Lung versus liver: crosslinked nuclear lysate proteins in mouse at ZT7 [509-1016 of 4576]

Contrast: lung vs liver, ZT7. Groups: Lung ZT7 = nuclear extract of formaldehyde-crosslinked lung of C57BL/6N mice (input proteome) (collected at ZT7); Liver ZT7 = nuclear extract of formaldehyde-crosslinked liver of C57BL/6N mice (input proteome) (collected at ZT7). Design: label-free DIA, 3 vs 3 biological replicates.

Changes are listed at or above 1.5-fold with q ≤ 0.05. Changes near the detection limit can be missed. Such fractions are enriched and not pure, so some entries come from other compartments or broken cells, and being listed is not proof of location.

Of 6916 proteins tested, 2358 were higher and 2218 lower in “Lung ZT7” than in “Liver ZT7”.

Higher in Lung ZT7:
Ca1 [P13634]: 17-fold, 3/3 agree; Sparc [P07214]: 17-fold, 3/3 agree; Rap1b [Q99JI6]: 17-fold, 3/3 agree; Col6a1 [Q04857]: 17-fold, 3/3 agree; Cdh5 [P55284]: 17-fold, 3/3 agree; Pkm [P52480]: 17-fold, 3/3 agree; Fermt3 [Q8K1B8]: 16-fold, 3/3 agree; Fkbp7 [O54998]: 16-fold, 3/3 agree; Ano6 [Q6P9J9]: 16-fold, 3/3 agree.
Marcks [P26645]: 16-fold, 3/3 agree; Lamb2 [Q61292]: 16-fold, 3/3 agree; Iqgap1 [Q9JKF1]: 16-fold, 3/3 agree; Atpif1 [E9PV44]: 16-fold, 3/3 agree; Pecam1 [Q08481]: 16-fold, 3/3 agree; Napsa [O09043]: 16-fold, 3/3 agree; Ptgis [O35074]: 16-fold, 3/3 agree; Tpm4 [Q6IRU2]: 16-fold, 3/3 agree; Serpinb1a [Q9D154]: 16-fold, 3/3 agree.
Arhgdib [Q61599]: 16-fold, 3/3 agree; Nherf2 [Q9JHL1]: 15-fold, 3/3 agree; S100a4 [P07091]: 15-fold, 3/3 agree; Cyp4b1 [Q64462]: 15-fold, 3/3 agree; Rras [P10833]: 15-fold, 3/3 agree; Endod1 [Q8C522]: 15-fold, 3/3 agree; Gng11 [P61953]: 15-fold, 3/3 agree; Myh11 [O08638]: 15-fold, 3/3 agree; Eogt [Q8BYW9]: 15-fold, 3/3 agree.
Bgn [P28653]: 15-fold, 3/3 agree; Sod3 [O09164]: 15-fold, 3/3 agree; Rab8b [P61028]: 14-fold, 3/3 agree; Wars1 [P32921]: 14-fold, 3/3 agree; Me2 [Q99KE1]: 14-fold, 3/3 agree; Pgm2 [Q7TSV4]: 14-fold, 3/3 agree; Aldoa [P05064]: 14-fold, 3/3 agree; Maoa [Q64133]: 14-fold, 3/3 agree; Cadm1 [Q8R5M8]: 14-fold, 3/3 agree.
Myl4 [P09541]: 14-fold, 3/3 agree; Reep5 [Q60870]: 14-fold, 3/3 agree; Mfsd10 [Q9D2V8]: 14-fold, 3/3 agree; Cnn1 [Q08091]: 14-fold, 3/3 agree; Plvap [Q91VC4]: 14-fold, 3/3 agree; Arrb1 [Q8BWG8]: 14-fold, 3/3 agree; F11r [O88792]: 14-fold, 3/3 agree; Mapt [P10637]: 14-fold, 3/3 agree; Cyb5r1 [Q9DB73]: 13-fold, 3/3 agree.
Myzap [Q3UIJ9]: 13-fold, 3/3 agree; Anxa4 [P97429]: 13-fold, 3/3 agree; Gls [D3Z7P3]: 13-fold, 3/3 agree; Igfbp7 [Q61581]: 13-fold, 3/3 agree; Col6a2 [Q02788]: 13-fold, 3/3 agree; Clic1 [Q9Z1Q5]: 13-fold, 3/3 agree; Prelp [Q9JK53]: 13-fold, 3/3 agree; Slc39a4 [Q78IQ7]: 13-fold, 3/3 agree; Itgb1 [P09055]: 13-fold, 3/3 agree.
Capg [P24452]: 13-fold, 3/3 agree; Renbp [P82343]: 13-fold, 3/3 agree; Abca3 [Q8R420]: 13-fold, 3/3 agree; Lmo7 [E9PYF4]: 13-fold, 3/3 agree; Rpgr [Q9R0X5]: 13-fold, 3/3 agree; App [P12023]: 13-fold, 3/3 agree; Slc4a1 [P04919]: 12-fold, 3/3 agree; Capn2 [O08529]: 12-fold, 3/3 agree; Tes [P47226]: 12-fold, 3/3 agree.
Enpep [P16406]: 12-fold, 3/3 agree; Hs2st1 [Q8R3H7]: 12-fold, 3/3 agree; Foxl2 [O88470]: 12-fold, 3/3 agree; F13a1 [Q8BH61]: 12-fold, 3/3 agree; Vat1 [Q62465]: 12-fold, 3/3 agree; Gnai2 [P08752]: 12-fold, 3/3 agree; Alb [P07724]: 12-fold, 3/3 agree; Dynlt1 [P51807]: 12-fold, 3/3 agree; S100a8 [P27005]: 12-fold, 3/3 agree.
Krt19 [P19001]: 12-fold, 3/3 agree; Poglut3 [G5E897]: 12-fold, 3/3 agree; Gnaq [P21279]: 12-fold, 3/3 agree; Slc43a3 [A2AVZ9]: 12-fold, 3/3 agree; Lgalsl [Q8VED9]: 12-fold, 3/3 agree; Zyx [Q62523]: 12-fold, 3/3 agree; Dcn [P28654]: 11-fold, 3/3 agree; Gpx3 [P46412]: 11-fold, 3/3 agree; Gucy1b1 [O54865]: 11-fold, 3/3 agree.
Fkbp9 [Q9Z247]: 11-fold, 3/3 agree; Lcp1 [Q61233]: 11-fold, 3/3 agree; Clic4 [Q9QYB1]: 11-fold, 3/3 agree; Tmcc2 [Q80W04]: 11-fold, 3/3 agree; Ralb [Q9JIW9]: 11-fold, 3/3 agree; Cfap45 [Q9D9U9]: 11-fold, 3/3 agree; Gdi1 [P50396]: 11-fold, 3/3 agree; Inpp5a [Q7TNC9]: 11-fold, 3/3 agree; Serpina6 [Q06770]: 11-fold, 3/3 agree.
H2-Ab1 [P14483]: 11-fold, 3/3 agree; Parvb [Q9ES46]: 11-fold, 3/3 agree; Epb41l2 [O70318]: 11-fold, 3/3 agree; Isg20 [Q9JL16]: 11-fold, 3/3 agree; Mxra7 [Q9CZH7]: 11-fold, 3/3 agree; Myo1c [Q9WTI7]: 11-fold, 3/3 agree; Msn [P26041]: 11-fold, 3/3 agree; Nutf2 [P61971]: 11-fold, 3/3 agree; Impa1 [O55023]: 11-fold, 3/3 agree.
Pdgfrb [P05622]: 11-fold, 3/3 agree; Tor3a [Q9ER38]: 11-fold, 3/3 agree; Pdp1 [Q3UV70]: 11-fold, 3/3 agree; Itgb2 [P11835]: 11-fold, 3/3 agree; H2-Aa [P14434]: 11-fold, 3/3 agree; Ltf [P08071]: 11-fold, 3/3 agree; Myh10 [Q61879]: 11-fold, 3/3 agree; Colec12 [Q8K4Q8]: 10-fold, 3/3 agree; Stmn1 [P54227]: 10-fold, 3/3 agree.
Adamtsl4 [Q80T21]: 10-fold, 3/3 agree; Col6a3 [E9PWQ3]: 10-fold, 3/3 agree; Septin4 [P28661]: 10-fold, 3/3 agree; Chil3 [O35744]: 10-fold, 3/3 agree; Jcad [Q5DTX6]: 10-fold, 3/3 agree; Abracl [Q4KML4]: 10-fold, 3/3 agree; Arhgap1 [Q5FWK3]: 10-fold, 3/3 agree; Serpine2 [Q07235]: 10-fold, 3/3 agree; Ptgfrn [Q9WV91]: 9.9-fold, 3/3 agree.
Akr1b1 [P45376]: 9.9-fold, 3/3 agree; Tns1 [E9Q0S6]: 9.9-fold, 3/3 agree; Palm3 [A2TJV2]: 9.9-fold, 3/3 agree; Cbr3 [Q8K354]: 9.8-fold, 3/3 agree; Prkar2b [P31324]: 9.8-fold, 3/3 agree; P4ha1 [Q60715]: 9.8-fold, 3/3 agree; Cd74 [P04441]: 9.8-fold, 3/3 agree; Ap1s3 [Q7TN05]: 9.8-fold, 3/3 agree; Homer3 [Q99JP6]: 9.7-fold, 3/3 agree.
Arhgap31 [A6X8Z5]: 9.7-fold, 3/3 agree.

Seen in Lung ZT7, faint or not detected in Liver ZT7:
Slc14a1 [Q8VHL0]: 3/3 replicates; Arxes1/Arxes2 [C0HK79]: 3/3 replicates; Ap1m2 [Q9WVP1]: 3/3 replicates; Ddr2 [Q62371]: 3/3 replicates; Ptrhd1 [D3Z4S3]: 3/3 replicates; Rsph4a [Q8BYM7]: 3/3 replicates; Dusp14 [Q9JLY7]: 3/3 replicates; Pde8b [E9Q4S1]: 3/3 replicates; Plin1 [Q8CGN5]: 3/3 replicates; Bst1 [Q64277]: 3/3 replicates; Ccrl2 [O35457]: 3/3 replicates; Pgam2 [O70250]: 3/3 replicates; Rhag [Q9QUT0]: 3/3 replicates; Nod1 [Q8BHB0]: 3/3 replicates; Sgce [O70258]: 3/3 replicates; Hdac7 [Q8C2B3]: 3/3 replicates; Exoc3l4 [Q6DIA2]: 3/3 replicates; Nol3 [Q9D1X0]: 3/3 replicates; Mcf2l [Q64096]: 3/3 replicates; Slc25a24 [Q8BMD8]: 3/3 replicates; Xpnpep2 [B1AVD1]: 3/3 replicates; Pofut2 [Q8VHI3]: 3/3 replicates; Rpgrip1l [Q8CG73]: 3/3 replicates; Slc2a3 [P32037]: 3/3 replicates; Thbs3 [Q05895]: 3/3 replicates; Rhof [Q8BYP3]: 3/3 replicates.
Gas7 [Q60780]: 3/3 replicates; Adgrl3 [Q80TS3]: 3/3 replicates; Rsph1 [Q8VIG3]: 3/3 replicates; Tinag [Q9WUR0]: 3/3 replicates; Ntn4 [Q9JI33]: 3/3 replicates; Mrc2 [Q64449]: 3/3 replicates; Ndnf [Q8C119]: 3/3 replicates; Gp6 [P0C191]: 3/3 replicates; Smtnl2 [Q8CI12]: 3/3 replicates; Fkbp10 [Q61576]: 3/3 replicates; Trim58 [Q5NCC9]: 3/3 replicates; Atp11a [P98197]: 3/3 replicates; Angpt1 [O08538]: 3/3 replicates; Naaa [Q9D7V9]: 3/3 replicates; Cmklr1 [P97468]: 3/3 replicates; Plau [P06869]: 3/3 replicates; Angpt2 [O35608]: 3/3 replicates; Nexn [Q7TPW1]: 3/3 replicates; Plekha1 [Q8BUL6]: 3/3 replicates; Actn3 [O88990]: 3/3 replicates; Itgb6 [Q9Z0T9]: 3/3 replicates; Sh3bp4 [Q921I6]: 3/3 replicates; Adamts17 [D3YX90]: 3/3 replicates; Srl [Q7TQ48]: 3/3 replicates; Sema3c [Q62181]: 3/3 replicates; Dynlrb2 [Q9DAJ5]: 3/3 replicates.
Mtcl1 [Q3UHU5]: 3/3 replicates; Gpc3 [Q8CFZ4]: 3/3 replicates; Grk5 [Q8VEB1]: 3/3 replicates; Arhgap44 [Q5SSM3]: 3/3 replicates; Prkar1b [P12849]: 3/3 replicates; Hddc2 [Q3SXD3]: 3/3 replicates; Sgcd [P82347]: 3/3 replicates; Adgrg6 [Q6F3F9]: 3/3 replicates; Isyna1 [Q9JHU9]: 3/3 replicates; Col5a1 [O88207]: 3/3 replicates; Bpifb1 [Q61114]: 3/3 replicates; Map6 [Q7TSJ2]: 3/3 replicates; Cd14 [P10810]: 3/3 replicates; Plaat3 [Q8R3U1]: 3/3 replicates; Ppp1r14c [Q8R4S0]: 3/3 replicates; Tnni3 [P48787]: 3/3 replicates; Dll4 [Q9JI71]: 3/3 replicates; Gnaz [O70443]: 3/3 replicates; Dgkh [D3YXJ0]: 3/3 replicates; Rftn2 [Q8CHX7]: 3/3 replicates; Itgam [P05555]: 3/3 replicates; S1pr1 [O08530]: 3/3 replicates; Pak1 [O88643]: 3/3 replicates; Ly6e [Q64253]: 3/3 replicates; Tmem65 [Q4VAE3]: 3/3 replicates; Rhbdf1 [Q6PIX5]: 3/3 replicates.
Stk26 [Q99JT2]: 3/3 replicates; Gpc1 [Q9QZF2]: 3/3 replicates; Kit [P05532]: 3/3 replicates; Cuta [Q9CQ89]: 3/3 replicates; Sema7a [Q9QUR8]: 3/3 replicates; Adgrl4 [Q923X1]: 3/3 replicates; Nudt3 [Q9JI46]: 3/3 replicates; Dnajb13 [Q80Y75]: 3/3 replicates; Emb [P21995]: 3/3 replicates; Nppa [P05125]: 3/3 replicates; Nxn [P97346]: 3/3 replicates; Kcnab2 [P62482]: 3/3 replicates; Gcsam [Q6RFH4]: 3/3 replicates; Slamf1 [Q9QUM4]: 3/3 replicates; Map4k4 [P97820]: 3/3 replicates; Mlf1 [Q9QWV4]: 3/3 replicates; Phactr1 [Q2M3X8]: 3/3 replicates; Jph2 [Q9ET78]: 3/3 replicates; Fam162b [Q9CX19]: 3/3 replicates; Adprs [Q8CG72]: 3/3 replicates; Fam221a [Q8C790]: 3/3 replicates; Epcam [Q99JW5]: 3/3 replicates; Gimap1 [P70224]: 3/3 replicates; Slc34a2 [Q9DBP0]: 3/3 replicates; Emid1 [Q91VF5]: 3/3 replicates; Cox4i2 [Q91W29]: 3/3 replicates.
Plekha2 [Q9ERS5]: 3/3 replicates; Septin1 [P42209]: 3/3 replicates; Pglyrp1 [O88593]: 3/3 replicates; Cys1 [Q8R4T1]: 3/3 replicates; Serpinb2 [P12388]: 3/3 replicates; Pcbp3 [P57722]: 3/3 replicates; Cpt1b [Q924X2]: 3/3 replicates; Ccdc92 [Q8VDN4]: 3/3 replicates; Eln [P54320]: 3/3 replicates; Tcaf2 [Q921K8]: 3/3 replicates; Prkd1 [Q62101]: 3/3 replicates; Rhoj [Q9ER71]: 3/3 replicates; Prss34 [Q80UR4]: 3/3 replicates; Xxylt1 [Q3U4G3]: 3/3 replicates; Slc44a3 [Q921V7]: 3/3 replicates; Gnai1 [B2RSH2]: 3/3 replicates; Clstn1 [Q9EPL2]: 3/3 replicates; Mmp8 [O70138]: 3/3 replicates; Slc27a3 [O88561]: 3/3 replicates; Capn5 [O08688]: 3/3 replicates; Gja1 [P23242]: 3/3 replicates; Heph [Q9Z0Z4]: 3/3 replicates; Rexo2 [Q9D8S4]: 3/3 replicates.

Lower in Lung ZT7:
Nudt12 [Q9DCN1]: 10-fold, 3/3 agree; Slc25a42 [Q8R0Y8]: 10-fold, 3/3 agree; Atp11c [Q9QZW0]: 9.9-fold, 3/3 agree; Sult5a1 [Q91X36]: 9.8-fold, 3/3 agree; Fads1 [Q920L1]: 9.8-fold, 3/3 agree; Dhtkd1 [A2ATU0]: 9.7-fold, 2/2 agree; Rbpms2 [Q8VC52]: 9.6-fold, 3/3 agree; Trim14 [Q8BVW3]: 9.6-fold, 2/2 agree; Amacr [O09174]: 9.5-fold, 3/3 agree; Crot [Q9DC50]: 9.5-fold, 3/3 agree; Acaa2 [Q8BWT1]: 9.3-fold, 3/3 agree; Fah [P35505]: 9.3-fold, 3/3 agree; Gbe1 [Q9D6Y9]: 9.2-fold, 3/3 agree; Mgst1 [Q91VS7]: 9.2-fold, 3/3 agree; Rapgef4 [Q9EQZ6]: 9.1-fold, 2/2 agree; Acacb [E9Q4Z2]: 9-fold, 3/3 agree; Cyp4v2 [Q9DBW0]: 8.9-fold, 3/3 agree; Slc27a5 [Q4LDG0]: 8.9-fold, 2/2 agree; Helz2 [E9QAM5]: 8.9-fold, 3/3 agree; Rps27l [Q6ZWY3]: 8.8-fold, 3/3 agree.
Cat [P24270]: 8.6-fold, 3/3 agree; Hmgcl [P38060]: 8.5-fold, 3/3 agree; Pex26 [Q8BGI5]: 8.5-fold, 3/3 agree; Sec24a [Q3U2P1]: 8.5-fold, 3/3 agree; Esrp2 [Q8K0G8]: 8.5-fold, 2/2 agree; Phkg2 [Q9DB30]: 8.4-fold, 3/3 agree; Rpl27 [P61358]: 8.2-fold, 3/3 agree; Gcat [O88986]: 8.2-fold, 3/3 agree; Hsd3b6 [O35469]: 8.2-fold, 2/2 agree; Nifk [Q91VE6]: 8.1-fold, 3/3 agree; Shmt1 [P50431]: 8-fold, 3/3 agree; Gpd1 [P13707]: 8-fold, 3/3 agree; Tmem97 [Q8VD00]: 7.9-fold, 3/3 agree; Wdr43 [Q6ZQL4]: 7.9-fold, 3/3 agree; Mphosph10 [Q810V0]: 7.8-fold, 3/3 agree; Cpt2 [P52825]: 7.8-fold, 3/3 agree; Acsl6 [Q91WC3]: 7.8-fold, 3/3 agree; Uox [P25688]: 7.7-fold, 2/2 agree; Tmem135 [Q9CYV5]: 7.7-fold, 3/3 agree; Rnf149 [Q3U2C5]: 7.7-fold, 2/2 agree.
Acsl1 [P41216]: 7.7-fold, 3/3 agree; Rps9 [Q6ZWN5]: 7.7-fold, 3/3 agree; Vwa8 [Q8CC88]: 7.6-fold, 3/3 agree; Slc25a16 [Q8C0K5]: 7.6-fold, 3/3 agree; Rpl18 [P35980]: 7.6-fold, 3/3 agree; Hdlbp [Q8VDJ3]: 7.5-fold, 3/3 agree; Dhcr7 [O88455]: 7.5-fold, 3/3 agree; Slc25a1 [Q8JZU2]: 7.5-fold, 3/3 agree; Lgals9 [O08573]: 7.4-fold, 3/3 agree; Rpl21 [O09167]: 7.4-fold, 3/3 agree; Rpl15 [Q9CZM2]: 7.4-fold, 3/3 agree; Rbm47 [Q91WT8]: 7.4-fold, 3/3 agree; Kynu [Q9CXF0]: 7.4-fold, 2/2 agree; Dhrs4 [Q99LB2]: 7.3-fold, 3/3 agree; Slc7a2 [P18581]: 7.3-fold, 3/3 agree; Ssr3 [Q9DCF9]: 7.3-fold, 3/3 agree; Ncoa4 [Q5U4H9]: 7.3-fold, 3/3 agree; Larp4 [Q8BWW4]: 7.3-fold, 3/3 agree; Prodh [Q9WU79]: 7.2-fold, 3/3 agree; Lrrc59 [Q922Q8]: 7.2-fold, 3/3 agree.
Egfr [Q01279]: 7.2-fold, 3/3 agree; Cyp4f13 [Q99N19]: 7.2-fold, 3/3 agree; Rpl3 [P27659]: 7.2-fold, 3/3 agree; Rpl37a [P61514]: 7.2-fold, 3/3 agree; Cbr4 [Q91VT4]: 7.2-fold, 3/3 agree; Eif1a [Q60872]: 7.2-fold, 3/3 agree; Pcyt2 [Q922E4]: 7.2-fold, 3/3 agree; Pabpc4 [Q6PHQ9]: 7.2-fold, 3/3 agree; Coasy [Q9DBL7]: 7.2-fold, 3/3 agree; Rpusd3 [Q14AI6]: 7.1-fold, 2/2 agree; 1600014C10Rik [A0A0U1RNT4]: 7.1-fold, 3/3 agree; Rpl7a [P12970]: 7.1-fold, 3/3 agree; Kyat3 [Q71RI9]: 7.1-fold, 3/3 agree; Taf15 [Q8BQ46]: 7.1-fold, 3/3 agree; Magix [Q4KL35]: 7.1-fold, 3/3 agree; Rpl29 [P47915]: 7.1-fold, 3/3 agree; Nnmt [O55239]: 7.1-fold, 3/3 agree; Rpl26 [P61255]: 7-fold, 3/3 agree; Fbl [P35550]: 7-fold, 3/3 agree; Nolc1 [E9Q5C9]: 7-fold, 3/3 agree.
Dkc1 [Q9ESX5]: 7-fold, 3/3 agree; Rpl14 [Q9CR57]: 7-fold, 3/3 agree; Pex7 [P97865]: 7-fold, 2/2 agree; Rpl36a [P83882]: 7-fold, 3/3 agree; Nop2 [Q922K7]: 7-fold, 2/2 agree; Atp5mj [P56379]: 6.9-fold, 3/3 agree; Ndrg2 [Q9QYG0]: 6.9-fold, 3/3 agree; Ddx28 [Q9CWT6]: 6.9-fold, 3/3 agree; Pc [Q05920]: 6.9-fold, 3/3 agree; Abhd14b [Q8VCR7]: 6.8-fold, 3/3 agree; Ces1f [Q91WU0]: 6.8-fold, 3/3 agree; Pdia5 [Q921X9]: 6.8-fold, 3/3 agree; Bckdha [P50136]: 6.8-fold, 3/3 agree; Cisd3 [B1AR13]: 6.8-fold, 3/3 agree; Bphl [Q8R164]: 6.8-fold, 3/3 agree; Rsl1d1 [Q8BVY0]: 6.7-fold, 3/3 agree; Sord [Q64442]: 6.7-fold, 3/3 agree; Rps26 [P62855]: 6.7-fold, 3/3 agree; Cntnap4 [Q99P47]: 6.7-fold, 3/3 agree; Rpl30 [P62889]: 6.7-fold, 3/3 agree.
Cpeb2 [Q812E0]: 6.7-fold, 3/3 agree; Pno1 [Q9CPS7]: 6.6-fold, 3/3 agree; Tbl3 [Q8C4J7]: 6.6-fold, 2/2 agree; Shmt2 [Q9CZN7]: 6.6-fold, 3/3 agree; Rpl36 [P47964]: 6.5-fold, 3/3 agree; Rrp36 [Q3UFY0]: 6.5-fold, 3/3 agree; Rps23 [P62267]: 6.4-fold, 3/3 agree; Ndufa4 [Q62425]: 6.4-fold, 3/3 agree; Pxmp4 [Q9JJW0]: 6.4-fold, 3/3 agree; Errfi1 [Q99JZ7]: 6.4-fold, 3/3 agree; Rpl8 [P62918]: 6.4-fold, 3/3 agree; Nop56 [Q9D6Z1]: 6.4-fold, 3/3 agree; Tmem205 [Q91XE8]: 6.4-fold, 3/3 agree; Rpl13 [P47963]: 6.4-fold, 3/3 agree; Pex5 [O09012]: 6.4-fold, 3/3 agree; Hsd17b4 [P51660]: 6.4-fold, 3/3 agree; Rpl4 [Q9D8E6]: 6.3-fold, 3/3 agree; Pex6 [Q99LC9]: 6.3-fold, 3/3 agree; Abca6 [Q8K441]: 6.3-fold, 3/3 agree; Eppk1 [Q8R0W0]: 6.3-fold, 3/3 agree.
Got1 [P05201]: 6.3-fold, 2/2 agree; Rpl22l1 [Q9D7S7]: 6.2-fold, 3/3 agree; Elovl5 [Q8BHI7]: 6.2-fold, 3/3 agree; Rrp7a [Q9D1C9]: 6.2-fold, 2/2 agree; Mov10 [P23249]: 6.2-fold, 3/3 agree; Tmtc1 [Q3UV71]: 6.2-fold, 3/3 agree; Rpl18a [P62717]: 6.2-fold, 3/3 agree.

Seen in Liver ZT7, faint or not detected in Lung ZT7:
Dsc2 [P55292]: 3/3 replicates; Stab2 [Q8R4U0]: 3/3 replicates; Fabp2 [P55050]: 3/3 replicates; Erg28 [Q9ERY9]: 3/3 replicates; Mrps18a [Q99N85]: 3/3 replicates; Gas2 [P11862]: 3/3 replicates; Slc1a2 [P43006]: 3/3 replicates; Gm4756 [A0A140LIS8]: 3/3 replicates; Acy3 [Q91XE4]: 3/3 replicates; Iigp1c [Q3UED7]: 3/3 replicates; Abhd15 [Q5F2F2]: 3/3 replicates; Slco1a4 [Q9EP96]: 3/3 replicates.
Pde3b [Q61409]: 3/3 replicates; Slc26a1 [P58735]: 3/3 replicates; Dph5 [Q9CWQ0]: 3/3 replicates; Loxl4 [Q924C6]: 3/3 replicates; Znf385a [Q8VD12]: 3/3 replicates; Gpatch2 [Q7TQC7]: 3/3 replicates; Shroom1 [Q5SX79]: 3/3 replicates; Leng1 [Q9DB98]: 3/3 replicates; Plin5 [Q8BVZ1]: 3/3 replicates; Angptl3 [Q9R182]: 3/3 replicates; Cyp3a25 [O09158]: 3/3 replicates; Pbld2 [Q9CXN7]: 3/3 replicates.
Cyp7a1 [Q64505]: 3/3 replicates; Lipt1 [Q8VCM4]: 3/3 replicates; Slc25a21 [Q8BZ09]: 3/3 replicates; Kat2b [Q9JHD1]: 3/3 replicates; Rnase1 [P00683]: 3/3 replicates; Clk4 [O35493]: 3/3 replicates; Stra6l [Q9DBN1]: 3/3 replicates; Dpf3 [P58269]: 3/3 replicates; Mcrip2 [Q9CQB2]: 3/3 replicates; Phlda1 [Q62392]: 3/3 replicates; Pex11g [Q6P6M5]: 3/3 replicates; Svs6 [Q64356]: 3/3 replicates.
Slc10a1 [O08705]: 3/3 replicates; Fbxo21 [Q8VDH1]: 3/3 replicates; Zfp825 [A0A1Y7VK00]: 3/3 replicates; Fam25a [Q8CF02]: 3/3 replicates; Smoc1 [Q8BLY1]: 3/3 replicates; Upp2 [Q8CGR7]: 3/3 replicates; Ces3b [Q8VCU1]: 3/3 replicates; Sox6 [P40645]: 3/3 replicates; Tat [Q8QZR1]: 3/3 replicates; Kyat1 [Q8BTY1]: 3/3 replicates; Mup17 [B5X0G2]: 3/3 replicates; Eaf1 [Q9D4C5]: 3/3 replicates.
Fam20a [Q8CID3]: 3/3 replicates; Cideb [O70303]: 3/3 replicates; Zbtb7b [Q64321]: 3/3 replicates; Tymp [Q99N42]: 3/3 replicates; Rnf10 [Q3UIW5]: 3/3 replicates; Fastkd5 [Q7TMV3]: 3/3 replicates; Fcgr2 [P08101]: 3/3 replicates; Epm2a [Q9WUA5]: 3/3 replicates; Kcnn2 [P58390]: 3/3 replicates; Slc67a1 [Q78KK3]: 3/3 replicates; Hamp [Q9EQ21]: 3/3 replicates; Trit1 [Q80UN9]: 3/3 replicates.
Metap1d [Q9CPW9]: 3/3 replicates; Ddx51 [Q6P9R1]: 3/3 replicates; Esr1 [P19785]: 3/3 replicates; Them4 [Q3UUI3]: 3/3 replicates; Uncharacterized protein C2orf72 homolog (Q9CYS6): 3/3 replicates; Mrpl35 [Q9CQL6]: 3/3 replicates; Ddc [O88533]: 3/3 replicates; Sema4g [Q9WUH7]: 3/3 replicates; Tiam2 [Q6ZPF3]: 3/3 replicates; Depdc7 [Q91WS7]: 3/3 replicates; Rassf6 [Q80UQ2]: 3/3 replicates; Wdr75 [Q3U821]: 3/3 replicates.
Fads6 [Q80UG1]: 3/3 replicates; Tmprss6 [Q9DBI0]: 3/3 replicates; Hao2 [Q9NYQ2]: 3/3 replicates; Gltpd2 [Q8K0R6]: 3/3 replicates; Urb2 [E9Q7L1]: 3/3 replicates; Vsig4 [F6TUL9]: 3/3 replicates; Znf691 [Q3TDE8]: 3/3 replicates; Trim41 [Q5NCC3]: 3/3 replicates; Utp18 [Q5SSI6]: 3/3 replicates; Chst13 [D3Z6E3]: 3/3 replicates; Lipc [P27656]: 3/3 replicates; Mup1 [P11588]: 3/3 replicates.
Fyb2 [A2A995]: 3/3 replicates; Marchf6 [Q6ZQ89]: 3/3 replicates; Sdr42e1 [Q9D665]: 3/3 replicates; Nol11 [Q8BJW5]: 3/3 replicates; Anks4b [Q8K3X6]: 3/3 replicates; F11 [Q91Y47]: 3/3 replicates; Lgals2 [Q9CQW5]: 3/3 replicates; Slc35d1 [A2AKQ0]: 3/3 replicates; Arhgef37 [A1IGU4]: 3/3 replicates; Dgat2 [Q9DCV3]: 3/3 replicates; Noc3l [Q8VI84]: 3/3 replicates; Krt20 [Q9D312]: 3/3 replicates.
Wdr3 [Q8BHB4]: 3/3 replicates; Utp11 [Q9CZJ1]: 3/3 replicates; St6gal1 [Q64685]: 3/3 replicates; Ttyh2 [Q3TH73]: 3/3 replicates; Ppm1k [Q8BXN7]: 3/3 replicates; Pex2 [P55098]: 3/3 replicates; Onecut1 [O08755]: 3/3 replicates; Gfap [P03995]: 3/3 replicates; Msl3 [Q9WVG9]: 3/3 replicates; Utp20 [Q5XG71]: 3/3 replicates; Pwp2 [Q8BU03]: 3/3 replicates; Nom1 [Q3UFM5]: 3/3 replicates.
Ahsa2 [Q8N9S3]: 3/3 replicates; Alg6 [Q3TAE8]: 3/3 replicates; Tsku [Q8CBR6]: 3/3 replicates; Knop1 [Q9Z2Q2]: 3/3 replicates; Nr1h3 [Q9Z0Y9]: 3/3 replicates; Narf [Q9CYQ7]: 3/3 replicates; Klhdc4 [Q921I2]: 3/3 replicates; Ddx27 [Q921N6]: 3/3 replicates; Slc22a2 [O70577]: 3/3 replicates; Surf6 [P70279]: 3/3 replicates; Trim8 [Q99PJ2]: 3/3 replicates; Zbp1 [Q9QY24]: 3/3 replicates.
Cadm3 [Q99N28]: 3/3 replicates; Garem1 [Q3UFT3]: 3/3 replicates; Srd5a1 [Q68FF9]: 3/3 replicates; Cel [Q64285]: 3/3 replicates; Slco2b1 [Q8BXB6]: 3/3 replicates; Nadsyn1 [Q711T7]: 3/3 replicates; Rad17 [Q6NXW6]: 3/3 replicates.